# Mus musculus Iah1 – Isoamyl acetate-hydrolyzing esterase 1 homolog [Q9DB29] (entries 1 to 156 of 312)

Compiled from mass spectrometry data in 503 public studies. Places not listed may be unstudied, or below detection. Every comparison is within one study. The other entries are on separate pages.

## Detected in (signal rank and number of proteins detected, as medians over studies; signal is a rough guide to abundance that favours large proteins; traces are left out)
• kidney cortex [rank 370 of 1700 (1 study)]
• kidney [rank 660 of 4800 (28 studies, middle half 540 to 790)]
• pancreas [rank 810 of 7000 (3 studies, 720 to 1000)]
• gonadal adipose tissue [rank 820 of 6400 (1 study)]
• cancer-associated fibroblasts [rank 760 of 5500 (1 study)]
• primary hepatocytes [rank 730 of 4900 (2 studies, 640 to 820)]
• liver [rank 700 of 4500 (97 studies, middle half 550 to 920)]
• MII oocytes [rank 780 of 5200 (3 studies, 760 to 1500)]
• small intestine [rank 670 of 3800 (2 studies, 470 to 870)]
• kidney tubules [rank 880 of 6100 (2 studies, 670 to 1100)]
• hepatocytes [rank 720 of 3900 (5 studies, 330 to 1600)]
• peripheral nerve [rank 630 of 2900 (1 study)]
• morula [rank 790 of 4300 (2 studies, 770 to 800)]
• adipose tissue [rank 980 of 6500 (1 study)]
• subcutaneous white adipose tissue [rank 990 of 6100 (3 studies, 520 to 1600)]
• visceral adipose tissue [rank 1000 of 6300 (2 studies, 990 to 1000)]
• late 2-cell embryo [rank 930 of 5200 (2 studies, 610 to 1200)]
• oocytes and preimplantation embryos [rank 690 of 2600 (1 study)]
• subcutaneous adipose tissue [rank 1100 of 6200 (2 studies, 830 to 1300)]
• renal proximal tubule cells [rank 620 of 2000 (1 study)]
• calvarial osteoblasts [rank 990 of 4800 (1 study)]
• spermatocytes [rank 1200 of 7000 (1 study)]
• late 1-cell embryo [rank 1000 of 5200 (2 studies, 680 to 1400)]
• round spermatids [rank 1200 of 6100 (2 studies, 380 to 1900)]
• full-grown oocytes [rank 700 of 2200 (1 study)]
• epididymal white adipose tissue [rank 1000 of 4800 (5 studies, 900 to 1700)]
• cultured microglia [rank 1300 of 7000 (1 study)]
• bone marrow [rank 1300 of 7600 (2 studies, 1300 to 1400)]
• Hoxb8-derived macrophages [rank 1100 of 5100 (2 studies, 1000 to 1200)]
• oocytes [rank 930 of 3600 (5 studies, 630 to 1100)]
• urine [rank 720 of 2000 (1 study)]
• germinal vesicle oocytes [rank 1000 of 3800 (2 studies, 930 to 1100)]
• reprogrammed hepatocytes [rank 1000 of 3800 (1 study)]
• 8-cell embryo [rank 820 of 2400 (3 studies, 730 to 980)]
• 4-cell embryo [rank 770 of 2000 (3 studies, 590 to 880)]
• mast cells [rank 1400 of 6600 (1 study)]
• Paneth cells [rank 1200 of 4600 (1 study)]
• kidney (Mus musculus with Mouse kidney parvovirus) [rank 790 of 2100 (1 study)]
• sperm [rank 1200 of 4600 (2 studies, 1100 to 1200)]
• 2-cell embryo [rank 770 of 1800 (2 studies, 670 to 870)]
• Paneth cells (Mus musculus with Salmonella enterica) [rank 1200 of 4600 (1 study)]
• skin fibroblasts [rank 1300 of 5400 (1 study)]
• peritoneal macrophages [rank 1500 of 6800 (1 study)]
• lung tumor [rank 1400 of 5500 (1 study)]
• spleen [rank 1500 of 6600 (11 studies, middle half 1400 to 1800)]
• testis [rank 1300 of 5200 (9 studies, middle half 1200 to 1800)]
• spinal cord macrophages [rank 1700 of 8400 (1 study)]
• sciatic nerve [rank 1500 of 5500 (6 studies, 410 to 2100)]
• activated B cells [rank 1800 of 7800 (2 studies, 1000 to 2500)]
• cortical thymic epithelial cells [rank 1100 of 2900 (1 study)]
• nucleus accumbens [rank 1500 of 5400 (1 study)]
• stomach [rank 1800 of 7700 (3 studies, 1600 to 2300)]
• gonadal white adipocytes [rank 1800 of 7600 (1 study)]
• 1-cell embryo [rank 920 of 2000 (2 studies, 790 to 1100)]
• brown adipose tissue [rank 1300 of 3800 (12 studies, middle half 1000 to 1500)]
• bone marrow-derived macrophages [rank 1600 of 6100 (9 studies, middle half 1600 to 2200)]
• pericytes [rank 1500 of 5000 (1 study)]
• spermatogonia [rank 1800 of 7300 (1 study)]
• induced regulatory T cells [rank 1300 of 3800 (1 study)]
• lung fibroblasts [rank 1800 of 7100 (1 study)]
• lung [rank 1500 of 5000 (19 studies, middle half 1200 to 1800)]
• glomerulus [rank 1500 of 5100 (4 studies, 800 to 2900)]
• ovary [rank 1800 of 6900 (2 studies, 1600 to 1900)]
• pancreatic islets [rank 1800 of 7200 (4 studies, 1400 to 2700)]
• B16 cells [rank 1600 of 5600 (1 study)]
• gonadal white adipose tissue [rank 700 of 1000 (1 study)]
• spinal cord stem cell cultures [rank 1900 of 7700 (1 study)]
• intestine [rank 1700 of 6000 (4 studies, 1600 to 1900)]
• spleen B cells [rank 1700 of 5900 (2 studies, 1500 to 1900)]
• primary neurons [rank 2100 of 9200 (1 study)]
• macrophages [rank 1600 of 5500 (2 studies, 1000 to 2300)]
• Hepa 1-6 cells [rank 1800 of 6100 (2 studies, 920 to 2600)]
• BMA3.1A7 cells [rank 1700 of 5500 (1 study)]
• bone marrow inflammatory monocytes [rank 1900 of 6700 (1 study)]
• B cells [rank 1800 of 6000 (3 studies, 1400 to 1900)]
• jejunum [rank 1900 of 6700 (2 studies, 1400 to 2500)]
• microglia [rank 1800 of 6100 (8 studies, middle half 1700 to 2000)]
• pancreatic epithelial cells [rank 1700 of 5400 (1 study)]
• IMG microglial cells [rank 2100 of 8100 (1 study)]
• paw skin [rank 2000 of 6900 (2 studies, 1300 to 2700)]
• iKras PDAC cells [rank 1700 of 5100 (1 study)]
• retinal progenitor cells [rank 1700 of 4700 (1 study)]
• immortalized bone marrow-derived macrophages [rank 1500 of 3900 (4 studies, 1200 to 2900)]
• preCFU-E bone marrow progenitors [rank 1600 of 4400 (1 study)]
• metaphase II oocytes [rank 980 of 1600 (1 study)]
• MutuDC cells [rank 2000 of 6400 (1 study)]
• intestinal organoids [rank 1600 of 4400 (2 studies, 1400 to 1800)]
• C2C12 cells [rank 1900 of 6100 (2 studies, 1700 to 2100)]
• KPK cells [rank 1500 of 3700 (1 study)]
• granulosa cells [rank 1400 of 3200 (1 study)]
• γδT17 cells [rank 2000 of 6100 (1 study)]
• BV-2 cells [rank 1700 of 4300 (4 studies, 1400 to 2600)]
• reticulocytes [rank 1100 of 1900 (1 study)]
• MH22a cells [rank 2000 of 6300 (1 study)]
• thymus [rank 2300 of 7800 (3 studies, 1600 to 2400)]
• bone marrow-derived dendritic cells (Mus musculus with Murine coronavirus) [rank 1300 of 2600 (1 study)]
• marginal zone B cells [rank 1800 of 4900 (1 study)]
• splenic marginal zone B cells [rank 1800 of 4900 (1 study)]
• lens fiber cells [rank 1300 of 2300 (1 study)]
• liver-recruited macrophages [rank 1800 of 4600 (1 study)]
• alveolar type 2 cells [rank 1600 of 3700 (1 study)]
• preMegE bone marrow progenitors [rank 1700 of 4200 (1 study)]
• large intestine [rank 2300 of 7300 (1 study)]
• CD4+ T cells [rank 2200 of 6600 (8 studies, middle half 1600 to 3000)]
• skin [rank 2000 of 5400 (2 studies, 1600 to 2400)]
• J774A.1 cells [rank 2100 of 5900 (1 study)]
• AML12 cells [rank 2100 of 5800 (2 studies, 1900 to 2300)]
• preosteoclasts [rank 2000 of 5600 (1 study)]
• glomeruli [rank 2700 of 9700 (1 study)]
• small cell lung cancer cells [rank 2100 of 5700 (1 study)]
• embryonic cerebral cortex [rank 2200 of 6200 (2 studies, 1700 to 2700)]
• bone marrow-derived dendritic cells [rank 1400 of 2600 (1 study)]
• C2C12 myotubes [rank 1700 of 3600 (3 studies, 840 to 1800)]
• pancreatic cancer organoids [rank 2000 of 5100 (1 study)]
• brain endothelial cells [rank 2100 of 5500 (3 studies, 1600 to 2700)]
• cecum [rank 1900 of 4200 (1 study)]
• ileum [rank 2200 of 6100 (1 study)]
• spleen T cells [rank 1700 of 3300 (1 study)]
• naive CD4+ T cells [rank 1800 of 3800 (3 studies, 1300 to 2400)]
• LLC cells [rank 2200 of 5500 (1 study)]
• proximal colon [rank 2300 of 5900 (1 study)]
• distal colon [rank 2300 of 6000 (1 study)]
• submandibular gland [rank 1800 of 3900 (1 study)]
• heart left ventricle [rank 1700 of 3200 (2 studies, 1400 to 2000)]
• sublingual gland [rank 1900 of 3900 (1 study)]
• blastocyst [rank 2100 of 5100 (2 studies, 2100 to 2200)]
• thoracic aorta [rank 2700 of 7900 (1 study)]
• astrocytes [rank 2500 of 6800 (2 studies, 800 to 4200)]
• left ventricle [rank 2100 of 4900 (3 studies, 1500 to 2300)]
• heart [rank 2100 of 4600 (17 studies, middle half 1800 to 2400)]
• right ventricle [rank 2200 of 5000 (2 studies, 1800 to 2500)]
• RAW264.7 cells [rank 2200 of 5300 (3 studies, 1500 to 2300)]
• CD8+ T cells [rank 2500 of 6800 (10 studies, middle half 2100 to 3200)]
• primary myoblasts [rank 2400 of 6000 (1 study)]
• colon [rank 2500 of 6100 (6 studies, 1100 to 4600)]
• bone marrow-derived macrophages (Mus musculus with Mycobacterium avium) [rank 1500 of 2100 (1 study)]
• Hoxb8-derived neutrophils [rank 2000 of 3900 (1 study)]
• liver endothelial cells [rank 2100 of 4100 (1 study)]
• lung neutrophils [rank 2100 of 4200 (1 study)]
• natural killer cells [rank 2200 of 4600 (2 studies, 1500 to 2900)]
• CGR8 cells [rank 2500 of 6000 (1 study)]
• dorsal root ganglion [rank 2900 of 7900 (3 studies, 2900 to 3100)]
• gastric epithelial cells [rank 2200 of 4400 (1 study)]
• cerebrospinal fluid [rank 1700 of 2800 (1 study)]
• striatum [rank 2400 of 5100 (2 studies, 2200 to 2600)]
• intestinal epithelial cells [rank 2900 of 7300 (1 study)]
• hypothalamus [rank 2800 of 6700 (4 studies, 2100 to 4300)]
• splenic red pulp macrophages [rank 2700 of 6400 (1 study)]
• neocortex [rank 2400 of 5100 (1 study)]
• activated CD4+ T cells [rank 2300 of 4400 (1 study)]
• cardiomyocytes [rank 2600 of 5800 (2 studies, 2500 to 2600)]
• cortical cultures [rank 2200 of 4200 (1 study)]
• alveolar macrophages [rank 2200 of 4000 (1 study)]
• LM3 cells [rank 2600 of 5800 (1 study)]
• forearm bone [rank 2900 of 6400 (1 study)]
• embryo head [rank 3100 of 7400 (1 study)]